# UNG1 Uracil-DNA glycosylase, Candida albicans [A0A1D8PKH5]

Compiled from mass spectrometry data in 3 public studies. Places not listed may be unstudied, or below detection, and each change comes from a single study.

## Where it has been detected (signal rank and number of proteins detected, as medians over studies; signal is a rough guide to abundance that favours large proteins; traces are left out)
cultured cells; #2900 of 4600 (1 study)
bone marrow-derived macrophages (Mus musculus with Candida albicans); #5600 of 9300 (1 study)

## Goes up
Lee medium vs YNB minimal medium [Candida albicans SC5314 cells]: 2.3-fold (n=4)